== myhb Myosin, heavy chain b in Danio rerio ==

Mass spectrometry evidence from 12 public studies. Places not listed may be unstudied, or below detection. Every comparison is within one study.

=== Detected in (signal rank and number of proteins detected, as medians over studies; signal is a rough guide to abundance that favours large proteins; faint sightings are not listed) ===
- larval trunk	rank 11 of 5700 (1 study)
- atrium	rank 72 of 5300 (1 study)
- gastrointestinal tract	rank 120 of 1700 (1 study)
- embryo	rank 200 of 4600 (2 studies, 180 to 230)
- liver	rank 86 of 700 (1 study)
- heart	rank 150 of 1200 (1 study)
- larva	rank 350 of 3700 (2 studies, 210 to 480)
- ventricle	rank 610 of 5000 (1 study)
- eye	rank 260 of 560 (1 study)

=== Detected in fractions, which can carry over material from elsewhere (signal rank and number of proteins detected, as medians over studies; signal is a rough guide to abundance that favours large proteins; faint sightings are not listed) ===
- skeletal muscle, mitochondria	rank 140 of 1100 (1 study)
- heart ventricle, half-decellularized extracellular matrix	rank 98 of 370 (1 study)

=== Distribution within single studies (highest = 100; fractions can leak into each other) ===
- fractions of heart ventricle: half-decellularized extracellular matrix 100, decellularized extracellular matrix 89

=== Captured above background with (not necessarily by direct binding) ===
- fully decellularized vs native whole ventricles [ventricles of adult zebrafish hearts]: quantified only in fully decellularized (n=3)
- half-decellularized vs native whole ventricles [ventricles of adult zebrafish hearts]: quantified only in half decellularized (n=3)